Uncharacterized protein YyaQ (yyaQ) in Bacillus subtilis [P37507]

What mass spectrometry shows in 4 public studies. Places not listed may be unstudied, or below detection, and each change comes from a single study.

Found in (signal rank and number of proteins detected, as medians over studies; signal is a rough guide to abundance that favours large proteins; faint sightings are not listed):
* cultured cells — no. 1100 of 1800 (1 study)

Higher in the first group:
* 3% ethanol (60 min) vs untreated, in stressosome deletion strain [Bacillus subtilis PY79 cells with clean deletion of rsbRA-rsbS and all other stressosome components]: 2.2x (n=3)
* 3% ethanol (60 min) vs untreated, in rsbRA/rsbS stop-codon strain [Bacillus subtilis PY79 cells with stop codons in rsbRA and rsbS and deletion of other stressosome components]: 1.8x (n=3)
* 30 min at 54 °C vs before heat shock, wild type [Bacillus subtilis cultures grown in LB medium at 37 °C]: quantified only in WT 30 min (n=3)
* 60 min at 54 °C vs before heat shock, wild type [Bacillus subtilis cultures grown in LB medium at 37 °C]: quantified only in WT 60 min (n=3)
* 20 h vs 8 h of biofilm growth [pellicle biofilm of Bacillus subtilis NCIB 3610]: 2.4x (n=3)
* 32 h vs 8 h of biofilm growth [pellicle biofilm of Bacillus subtilis NCIB 3610]: 3x (n=3)